**Apbb1ip (Amyloid beta A4 precursor protein-binding family B member 1-interacting protein) in Mus musculus**

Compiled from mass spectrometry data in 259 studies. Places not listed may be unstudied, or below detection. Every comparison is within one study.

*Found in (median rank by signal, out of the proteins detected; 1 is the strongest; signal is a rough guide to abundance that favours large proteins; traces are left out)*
  lung neutrophils | no. 390 of 4000 (2 studies, 380 to 390)
  Hoxb8-derived neutrophils | no. 390 of 3900 (1 study)
  blood myeloid cells | no. 510 of 6000 (1 study)
  peritoneal macrophages | no. 590 of 6800 (1 study)
  peritoneal exudate cells | no. 500 of 4700 (1 study)
  spinal cord macrophages | no. 790 of 8400 (1 study)
  alveolar macrophages | no. 550 of 4000 (1 study)
  Hoxb8-derived macrophages | no. 660 of 5100 (2 studies, 620 to 700)
  bone marrow neutrophils | no. 590 of 3700 (4 studies, 390 to 1000)
  macrophages | no. 740 of 5500 (2 studies, 640 to 830)
  microglia | no. 790 of 6000 (9 studies, middle half 670 to 870)
  naive CD4+ T cells | no. 640 of 3500 (4 studies, 450 to 860)
  reticulocytes | no. 520 of 2000 (1 study)
  bone marrow-derived macrophages | no. 780 of 4300 (12 studies, middle half 650 to 990)
  cultured microglia | no. 1000 of 7000 (1 study)
  splenic red pulp macrophages | no. 990 of 6400 (1 study)
  tenocytes | no. 980 of 6200 (1 study)
  blood basophils | no. 760 of 3700 (1 study)
  B cells | no. 1000 of 6000 (3 studies, 730 to 1900)
  bone marrow monocytes | no. 860 of 4100 (1 study)
  thymus | no. 1200 of 7800 (3 studies, 1100 to 1800)
  spleen | no. 1100 of 6300 (12 studies, middle half 940 to 1400)
  dendritic cells | no. 320 of 560 (1 study)
  preosteoclasts | no. 1000 of 5600 (1 study)
  J774A.1 cells | no. 1200 of 5900 (1 study)
  natural killer cells | no. 1000 of 4600 (2 studies, 980 to 1100)
  CD8+ T cells | no. 1200 of 6500 (15 studies, middle half 990 to 1700)
  Hoxb8 progenitor cells | no. 1100 of 4800 (1 study)
  osteoclasts | no. 930 of 3400 (1 study)
  spleen B cells | no. 1300 of 5900 (2 studies)
  IMG microglial cells | no. 1400 of 7700 (2 studies, 1000 to 1800)
  leukemia stem cells | no. 1300 of 6100 (2 studies, 730 to 1900)
  blood progenitor cells | no. 1500 of 8300 (1 study)
  bone marrow-derived macrophages (Mus musculus with Mycobacterium avium) | no. 790 of 2100 (1 study)
  lineage-negative bone marrow cells | no. 1100 of 4000 (1 study)
  immortalized bone marrow-derived macrophages | no. 1100 of 4400 (5 studies, 1000 to 3200)
  CD4+ T cells | no. 1400 of 6600 (8 studies, middle half 960 to 1700)
  BMA3.1A7 cells | no. 1300 of 5500 (1 study)
  naive CD8+ T cells | no. 1200 of 4700 (2 studies, 1100 to 1300)
  RAW264.7 cells | no. 1300 of 5100 (4 studies, 1000 to 2700)
  induced regulatory T cells | no. 1100 of 3800 (1 study)
  ML-1 cells | no. 1500 of 7000 (1 study)
  spleen T cells | no. 1000 of 3300 (1 study)
  preCFU-E bone marrow progenitors | no. 1200 of 4400 (1 study)
  bone marrow | no. 1200 of 4400 (4 studies, 850 to 1700)
  N9 microglia | no. 1500 of 6300 (1 study)
  marginal zone B cells | no. 1300 of 4900 (1 study)
  splenic marginal zone B cells | no. 1300 of 4900 (1 study)
  cytotoxic T cells | no. 1500 of 6600 (5 studies, 1100 to 2200)
  CT26 cells | no. 870 of 2100 (1 study)
  pericytes | no. 1400 of 5000 (1 study)
  peritoneal mast cells | no. 1300 of 4700 (1 study)
  activated B cells | no. 1800 of 7800 (2 studies, 1500 to 2000)
  splenic CD4+ T cells | no. 830 of 1700 (1 study)
  T-cell blasts | no. 1300 of 4100 (1 study)
  activated CD4+ T cells | no. 1500 of 4600 (2 studies, 1300 to 1600)
  AML cells | no. 1600 of 5600 (1 study)
  bone marrow pro/pre-B cells | no. 1400 of 4200 (1 study)
  bone marrow-derived dendritic cells | no. 1200 of 2900 (2 studies, 1000 to 1300)
  Pfa1 cells | no. 1400 of 4100 (1 study)
  T cells | no. 1600 of 5100 (4 studies, 1000 to 1800)
  gonadal white adipocytes | no. 2000 of 7600 (1 study)
  bone marrow-derived dendritic cells (Mus musculus with Murine coronavirus) | no. 1200 of 2600 (1 study)
  γδT17 cells | no. 1900 of 6100 (1 study)
  forearm bone | no. 1900 of 6400 (1 study)
  immortalized macrophages | no. 1400 of 3400 (2 studies, 870 to 1900)
  pelvis | no. 1900 of 6100 (1 study)
  femur | no. 1900 of 6200 (1 study)
  calvaria | no. 1600 of 4600 (1 study)
  Pfa1 embryonic fibroblasts | no. 1100 of 1900 (1 study)
  activated splenocytes | no. 1800 of 5000 (1 study)
  fetal liver HSPCs | no. 1400 of 3300 (1 study)
  BV-2 cells | no. 2000 of 6100 (4 studies, 1500 to 2500)
  mast cells | no. 2100 of 6600 (1 study)
  MutuDC cells | no. 2100 of 6400 (1 study)
  cortical GFP-negative cells | no. 1700 of 3900 (2 studies, 1400 to 1900)
  preMegE bone marrow progenitors | no. 1700 of 4200 (1 study)
  MPC3 cells | no. 1400 of 2500 (1 study)
  synovial fluid | no. 1200 of 2000 (1 study)
  Ba/F3 cells | no. 2000 of 4900 (3 studies, 1900 to 2000)
  lymph node T cells | no. 2400 of 7000 (1 study)
  pre-B cells | no. 1600 of 3000 (2 studies, 990 to 2100)
  abscess interface (Mus musculus with Staphylococcus aureus) | no. 1300 of 2200 (1 study)
  lymph node fibroblastic reticular cells | no. 1500 of 2800 (1 study)
  liver-recruited macrophages | no. 2000 of 4600 (1 study)
  E0771 cells | no. 2300 of 6000 (1 study)
  hematopoietic progenitor cells | no. 2400 of 6600 (1 study)
  inhibitory forebrain neurons | no. 1900 of 3800 (1 study)
  lung tumor | no. 2300 of 5500 (1 study)
  NIH-3T3 cells | no. 2400 of 5800 (4 studies, 1800 to 2600)
  CLU177 cells | no. 2000 of 4100 (1 study)
  RAW264.7 cells (Mus musculus with Streptococcus suis) | no. 1700 of 2800 (1 study)
  Hoxb8-FL cells | no. 1600 of 2600 (1 study)
  cortex | no. 2600 of 6700 (1 study)
  visceral adipose tissue | no. 3100 of 8700 (1 study)
  skin fibroblasts | no. 2400 of 5400 (1 study)
  Th17 cells | no. 2600 of 6000 (1 study)
  embryonic fibroblasts | no. 2800 of 6600 (16 studies, middle half 2400 to 3400)
  lung | no. 2800 of 6300 (12 studies, middle half 2200 to 3600)
  Th2 cells | no. 2900 of 7200 (2 studies, 2500 to 3400)
  bone marrow inflammatory monocytes | no. 2900 of 6700 (1 study)
  B16-F10 cells | no. 3300 of 7400 (1 study)
  epididymal white adipose tissue | no. 3100 of 6200 (3 studies, 3000 to 4700)
  C2C12 cells | no. 3400 of 7200 (1 study)
  muscle | no. 2400 of 3500 (1 study)
  LLC cells | no. 3000 of 5500 (1 study)
  cancer-associated fibroblasts | no. 3100 of 5500 (1 study)
  neuroblastoma tumor | no. 3900 of 8200 (2 studies, 3600 to 4100)
  fibroblasts | no. 3800 of 7900 (1 study)
  diaphragm | no. 3400 of 6100 (1 study)
  subcutaneous white adipose tissue | no. 3400 of 6100 (3 studies, 3200 to 3700)
  hippocampus | no. 3800 of 7600 (2 studies, 2700 to 4900)
  cardiac outflow tract | no. 3400 of 6200 (1 study)
  nucleus pulposus | no. 2900 of 4300 (1 study)
  forebrain | no. 4000 of 7600 (1 study)
  gonadal adipose tissue | no. 3700 of 6400 (1 study)
  kidney | no. 3700 of 5900 (4 studies, 3000 to 7000)
  subcutaneous adipose tissue | no. 4500 of 8700 (1 study)
  colon | no. 4600 of 8800 (3 studies, 3900 to 4700)
  cortical astrocytes | no. 3900 of 6500 (1 study)
  colon epithelial cells | no. 4300 of 7300 (2 studies, 3900 to 4700)
  liver | no. 4500 of 7600 (12 studies, middle half 3900 to 5000)
  brain | no. 5000 of 9400 (3 studies, 4400 to 6900)
  striatum | no. 4600 of 7800 (3 studies, 3500 to 4600)
  brown adipose tissue | no. 4800 of 7900 (1 study)
  lung fibroblasts | no. 4600 of 7100 (1 study)
  thoracic aorta | no. 5000 of 7900 (1 study)
  intestine | no. 5300 of 8000 (1 study)
  mammary xenograft tumor (Homo sapiens with Mus musculus) | no. 5400 of 8300 (1 study)

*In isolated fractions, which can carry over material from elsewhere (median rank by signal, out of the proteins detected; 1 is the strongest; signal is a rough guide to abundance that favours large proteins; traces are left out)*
  bone marrow neutrophils, neutrophil extracellular traps | no. 570 of 4600 (1 study)
  bone marrow, cytoplasm | no. 850 of 7300 (1 study)
  T-cell blasts, T-cell immunological synaptosomes | no. 580 of 3300 (1 study)
  MH-S cells, extracellular vesicles | no. 770 of 4300 (1 study)
  bone marrow neutrophils, neutrophil extracellular traps (Mus musculus with SFTS virus) | no. 800 of 4200 (1 study)
  gonadal white adipocytes, culture medium | no. 1200 of 6900 (1 study)
  bone marrow, membranes | no. 1400 of 8500 (1 study)
  T-cell blasts, exosomes | no. 910 of 3100 (1 study)

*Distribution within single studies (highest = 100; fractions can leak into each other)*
  spleen 100, lung 95, thymus 75
  microglia 100, cultured microglia 86, BV-2 cells 26
  bone marrow 100, spleen 92, lung 26, subcutaneous white adipose tissue 19, down to kidney 6
  fractions of 4T1 cells: blebbisomes 100, small extracellular vesicles 99, large extracellular vesicles 89, motile vesicles 81, down to 2800 g pellet 44

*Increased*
  Compound 27 Elovl1 inhibitor (5 days) vs vehicle, in cytoplasmic fraction of bone marrow cells from INR leukemic mice co-cultured with bone marrow endothelial cells: 1.8-fold (n=3)
  high-fat diet vs normal chow diet, in interscapular brown adipose tissue of mice: 2.2-fold (n=4)
  Igf2 GGCT motif deletion vs wild type, in C2C12 mouse myoblast cell lysates: 2-fold
  lysolecithin lesion at 7 dpi vs no injection, in corpus callosum of mice: quantified only in 7 dpi (n=4)
  lysolecithin lesion at 14 dpi vs no injection, in corpus callosum of mice: quantified only in 14 dpi (n=5)
  Clpp knockout vs control, both with non-targeting siRNA, in immortalized mouse embryonic fibroblasts: quantified only in CLPP KO (n=3)
  Clpp knockout plus Lonp1 knockdown vs control, in immortalized mouse embryonic fibroblasts: quantified only in CLPP KO + LONP1 KD (n=3)
  RDEB vs wild type, 3-4 weeks old, in forepaws of mice: 2-fold (n=3)
  heterozygous Chchd10 mutant knock-in vs wild type, in heart tissue of mice: 1.5-fold (n=4)
  day 4 neutrophils vs day 0 progenitors, control cells, in neutrophils differentiated from mouse Hoxb8 cells for 4 days vs mouse Hoxb8 cell-derived progenitors, before differentiation: 3.7-fold (n=3)
  Pam3CSK4 priming then transfected Kdo2-lipid A vs untreated, in immortalized bone-marrow-derived macrophages from mice: 1.5-fold (n=3)
  Pam3CSK4 priming then transfected lipid IVa vs untreated, in immortalized bone-marrow-derived macrophages from mice: 1.6-fold (n=3)
  wild-type Citrobacter rodentium infection vs uninfected, in intestinal epithelial cells isolated from the colon of mice: 1.5-fold (n=2)
  liver-specific Uox knockout vs control, in kidney of mice with hepatocyte-specific Uox deletion and control mice: 2.8-fold (n=6)
  CDAHFD vs regular chow, in liver of mice: 2.5-fold (n=6)
  CCl4 vs olive oil control, in liver of male C57BL/6 mice: 2-fold (n=3)
  hepatocyte Tsc1 knockout with RagA GTP vs wild type, in livers of adult female mice after 24 h fasting: 1.3-fold (n=4)
  hepatocyte-specific Atg7 knockout vs control, in cytoplasmic fraction of livers from 3-month-old C57BL/6 mice: 3.7-fold
  C26 tumour-bearing cachexia vs PBS control, both vehicle-treated, in liver of adult male CD2F1 mice: 2.1-fold (n=4)
  high-fat diet vs normal chow diet, in liver of mice: 1.6-fold (n=8)
  450 mOsm/l medium vs 350 mOsm/l control, both at 37 °C, in quiescent primary lung fibroblasts from mice, grown to confluence in culture: 1.3-fold (n=2)
  cycloheximide vs control, in mouse NIH/3T3 fibroblasts: 1.6-fold (n=4)
  cerulein-induced acute pancreatitis vs sham, in pancreas of mice: 2.7-fold (n=6)
  Maea conditional knockout vs wild type, in sorted blood reticulocytes of mice: 1.3-fold (n=3)
  Ube2h conditional knockout vs wild type, in sorted blood reticulocytes of mice: 1.6-fold (n=3)
  Ube2h conditional knockout (Vav1-Cre) vs wild type, in sorted blood reticulocytes of mice: 1.8-fold (n=3)
  Maea conditional knockout (Vav1-Cre) vs wild type, in sorted blood reticulocytes of mice: 1.7-fold (n=2)
  Pkp2 conditional knockout vs control, in right ventricle of mice: 2.4-fold (n=5)
  imiquimod with vehicle gel vs vehicle gel only, in back skin of adult mice: 2.8-fold (n=6)

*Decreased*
  TLR9 ligand added vs none, in wild-type B cells stimulated with anti-IgM and anti-CD40, in splenic CD23+ B cells from mice, purified and stimulated in vitro: 1.7-fold (n=4)
  TLR9 ligand added vs none, in Rock1 knockout B cells stimulated with anti-IgM and anti-CD40, in splenic CD23+ B cells from mice, purified and stimulated in vitro: 1.5-fold (n=4)
  anti-CD40 + IL-4 (40 h) vs naive, in B cells purified from lymph nodes of adult C57BL/6 mice: 2.4-fold (n=3)
  anti-IgM + anti-CD40 (40 h) vs naive, in B cells purified from lymph nodes of adult C57BL/6 mice: 1.6-fold (n=3)
  anti-IgM + anti-CD40 + IL-4 (40 h) vs naive, in B cells purified from lymph nodes of adult C57BL/6 mice: 2.3-fold (n=3)
  anti-IgM + IL-4 (40 h) vs naive, in B cells purified from lymph nodes of adult C57BL/6 mice: 2.5-fold (n=3)
  Acly shRNA knockdown vs control, in mouse C3H10T1/2 cells: 1.5-fold (n=3)
  CD3/CD28 stimulation for 48 h vs not stimulated, Foxk1 knockout, in CD8+ T cells from wild-type mice: 1.6-fold (n=4)
  Foxn1 overexpression vs GFP control, both in normoxia, in cultured mouse keratinocytes co-cultured with dermal fibroblasts: 1.6-fold
  NPLC0393 vs no NPLC0393, both with CCl4, in liver of male C57BL/6 mice: 1.5-fold (n=3)
  24 h activation with anti-CD3/CD28 vs resting, young mice, in naive CD4+ T cells purified from spleens of mice: 1.8-fold (n=3)
  cligosiban vs vehicle gel, both with imiquimod, in back skin of adult mice: 1.5-fold (n=6)
  activated (CD11a-positive) vs control (CD11a-negative) CD4+ T cells, in wild-type mice, in flow-sorted splenic CD4+ T cells from Plasmodium chabaudi-infected mice at day 6 of infection: 1.7-fold (n=3)
  high-fat diet vs control diet, in subcutaneous white adipose tissue of adult male C57BL/6 mice: 2.6-fold (n=6)
  cold (5 °C) vs thermoneutral (30 °C), 3 weeks, in subcutaneous white adipose tissue of male C57BL/6J mice: 1.9-fold (n=5)

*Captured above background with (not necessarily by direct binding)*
  GST-VASP-EVH1 pull-down without inhibitor vs with EVH1 inhibitor ProM, in GST-VASP-EVH1 pull-downs from lysates of immature bone marrow-derived dendritic cells (GM-CSF differentiated) of mice: 32-fold (n=2)
  GST-VASP-EVH1 pull-down without inhibitor vs with EVH1 inhibitor ProM, mature DCs, in GST-VASP-EVH1 pull-downs from lysates of mature bone marrow-derived dendritic cells (GM-CSF differentiated, 0.2 µg/ml LPS) of mice: 66-fold (n=2)
  TH-Cre;Rosa26-TurboID biotinylated-protein pull-down vs wild-type without TurboID, in streptavidin pull-downs from brainstem of adult mice: 3.5-fold (n=3)
  BIN1 isoform 1-TurboID vs cytosolic TurboID proximity labeling, in streptavidin pull-downs of TurboID-biotinylated proteins from mouse N2a neuroblastoma cells stably expressing TurboID, labelled with 50 µM biotin for 30 min: 2-fold (n=3)

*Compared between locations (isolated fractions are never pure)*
  lung vs kidney, in Mus musculus: quantified only in lung (n=3)
  sorted mast cells vs total peritoneal exudate cells, in Mus musculus: 3.1-fold lower (n=6)
  preCFU-E vs preMegE, both wild type, in Mus musculus: 1.9-fold higher (n=3)
  TIS vs parental cell lysate, in Mus musculus T-cell blasts: 4-fold higher (n=3)
  exosomes vs parental cell lysate, in Mus musculus T-cell blasts: 2.6-fold higher (n=3)
  TIS vs parental cell lysate, in Mus musculus T-cell blasts: 11-fold higher (n=3)
  thymus vs spleen, in Mus musculus: 1.5-fold lower (n=3)

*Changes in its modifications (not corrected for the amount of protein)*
  S507 phosphorylation (Q8R5A3): dexamethasone vs untreated, both insulin-stimulated, in mouse 3T3-L1 adipocytes differentiated in culture: 1.8-fold lower (n=4)
  S507 phosphorylation (Q8R5A3): TNF vs untreated, both insulin-stimulated, in mouse 3T3-L1 adipocytes differentiated in culture: 2.3-fold higher (n=4)
  S507 phosphorylation (Q8R5A3): dexamethasone vs untreated, both unstimulated, in mouse 3T3-L1 adipocytes differentiated in culture: 1.9-fold lower (n=4)
  S507 phosphorylation (Q8R5A3): TNF vs untreated, both unstimulated, in mouse 3T3-L1 adipocytes differentiated in culture: 2.1-fold higher (n=4)
  S507 phosphorylation (Q8R5A3): JAK2 V617F vs wild-type JAK2, both untreated, in mouse Ba/F3 pro-B cells expressing JAK2: 3.4-fold lower (n=4)
  S507 phosphorylation (Q8R5A3): EPO vs untreated, wild-type JAK2, in mouse Ba/F3 pro-B cells expressing JAK2: 1.8-fold lower (n=4)
  S507 phosphorylation (Q8R5A3): pilocarpine-induced status epilepticus vs mock treatment, both 24 h after, diazepam given to both, in hippocampus of adult male C57BL/6N mice: 1.6-fold higher (n=4)
  S531 phosphorylation (Q8R5A3): JAK2 V617F vs wild-type JAK2, both untreated, in mouse Ba/F3 pro-B cells expressing JAK2: 1.8-fold lower (n=4)
  S532 phosphorylation (Q8R5A3): TNF vs untreated, both unstimulated, in mouse 3T3-L1 adipocytes differentiated in culture: 2-fold higher (n=4)
  S537 phosphorylation (Q8R5A3): dexamethasone vs untreated, both insulin-stimulated, in mouse 3T3-L1 adipocytes differentiated in culture: 1.6-fold lower (n=4)
  S537 phosphorylation (Q8R5A3): TNF vs untreated, both insulin-stimulated, in mouse 3T3-L1 adipocytes differentiated in culture: 2-fold higher (n=4)
  S537 phosphorylation (Q8R5A3): TNF vs untreated, both unstimulated, in mouse 3T3-L1 adipocytes differentiated in culture: 2.1-fold higher (n=4)
  S537 phosphorylation (Q8R5A3): JAK2 V617F vs wild-type JAK2, both untreated, in mouse Ba/F3 pro-B cells expressing JAK2: 1.6-fold lower (n=4)
  S537 phosphorylation (Q8R5A3): ruxolitinib and EPO vs EPO alone, wild-type JAK2, in mouse Ba/F3 pro-B cells expressing JAK2: 2.1-fold higher (n=4)
  S537 phosphorylation (Q8R5A3): day 3 vs day 1 after plating, Erk1 R84H, in mouse NIH3T3 cell clones stably expressing human Erk1: 3.3-fold lower (n=3)
  S542 phosphorylation (Q8R5A3): insulin (100 nM, 10 min) vs no insulin, in control cells, in mouse 3T3-L1 adipocytes differentiated in culture: 2-fold higher (n=6)
  S542 phosphorylation (Q8R5A3): dexamethasone vs untreated, both insulin-stimulated, in mouse 3T3-L1 adipocytes differentiated in culture: 1.9-fold lower (n=4)
  S623 phosphorylation (Q8R5A3): 450 mOsm/l medium vs 350 mOsm/l control, both at 37 °C, in quiescent primary lung fibroblasts from mice, grown to confluence in culture: 1.3-fold higher (n=2)
  S624 phosphorylation (Q8R5A3): JAK2 V617F vs wild-type JAK2, both untreated, in mouse Ba/F3 pro-B cells expressing JAK2: 1.6-fold lower (n=4)
  S624 phosphorylation (Q8R5A3): ruxolitinib and EPO vs EPO alone, wild-type JAK2, in mouse Ba/F3 pro-B cells expressing JAK2: 1.5-fold higher (n=4)
  T534 phosphorylation (Q8R5A3): ruxolitinib and EPO vs EPO alone, wild-type JAK2, in mouse Ba/F3 pro-B cells expressing JAK2: 8.4-fold higher (n=4)